# Bacillus subtilis Protein YloV (yloV)

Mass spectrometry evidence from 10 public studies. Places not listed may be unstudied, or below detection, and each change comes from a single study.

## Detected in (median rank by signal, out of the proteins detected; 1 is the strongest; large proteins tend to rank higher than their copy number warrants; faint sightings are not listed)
pellicle biofilm: no. 510 of 2500 (1 study)
cultured cells: no. 510 of 1700 (7 studies, 220 to 760)
spores and germinating cells: no. 480 of 1500 (1 study)
spores: no. 590 of 1300 (1 study)

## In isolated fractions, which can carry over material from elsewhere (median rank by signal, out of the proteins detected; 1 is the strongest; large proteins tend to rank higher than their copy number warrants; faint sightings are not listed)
cultured cells, soluble fraction: no. 340 of 1700 (1 study)

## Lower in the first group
transition phase vs late exponential phase, ymcA deletion — Bacillus subtilis 168 cells grown in LB — 1.9-fold (n=4)